H1-0 – Histone H1.0 in Bos taurus

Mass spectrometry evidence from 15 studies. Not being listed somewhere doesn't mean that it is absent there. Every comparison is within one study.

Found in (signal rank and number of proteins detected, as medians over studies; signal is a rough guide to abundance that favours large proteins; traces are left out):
  anterior pituitary	#120 of 3800 (1 study)
  testis	#150 of 4400 (1 study)
  submandibular gland	#220 of 3100 (1 study)
  rumen wall	#190 of 560 (1 study)
  cumulus cells	#570 of 2100 (1 study)
  oocytes	#350 of 560 (1 study)
  endometrial epithelial cells	#610 of 1700 (1 study)
  arcuate nucleus	#1100 of 4300 (1 study)
  myoblasts	#1400 of 4800 (1 study)
  rumen epithelium	#1300 of 3000 (1 study)
  MDBK cells (Bos taurus with Caprine alphaherpesvirus 1)	#1800 of 3100 (1 study)
  MDBK cells	#2100 of 3100 (1 study)
  kidney	#3500 of 5200 (1 study)

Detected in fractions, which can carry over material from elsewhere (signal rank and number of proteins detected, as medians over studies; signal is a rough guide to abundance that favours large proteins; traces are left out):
  ovarian cortex, decellularized extracellular matrix	#170 of 1900 (1 study)
  ovarian medulla, decellularized extracellular matrix	#270 of 2200 (1 study)
  endometrium, decellularized extracellular matrix	#290 of 1900 (1 study)
  heart, mitochondria	#700 of 3500 (1 study)
  oviduct, decellularized extracellular matrix	#630 of 2500 (1 study)

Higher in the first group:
  conventional differentiation medium vs undifferentiated myoblasts in myoblast medium, in primary bovine myoblast lines derived from skeletal muscle and expanded in culture: 1.9× (n=2)

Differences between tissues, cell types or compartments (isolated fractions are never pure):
  outer cortex region 1 vs outer cortex region 2, in insoluble fraction of lens cortex fiber cells from bovine lenses: 8.9× lower (n=4)